**Mus musculus Dnaaf6 Dynein axonemal assembly factor 6**

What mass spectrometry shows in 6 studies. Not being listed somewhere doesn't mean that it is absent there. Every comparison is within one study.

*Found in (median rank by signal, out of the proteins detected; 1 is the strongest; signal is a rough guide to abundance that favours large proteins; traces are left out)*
round spermatids: rank 2100 of 6100 (2 studies, 2100 to 2200)
testis: rank 3600 of 6800 (2 studies, 3500 to 3600)
brain endothelial cells: rank 4300 of 7200 (1 study)
astrocytes: rank 4300 of 6200 (1 study)

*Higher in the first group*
early diplotene vs late pachytene spermatocytes, in sorted male germ cells from mouse testis: 3.6× (n=3)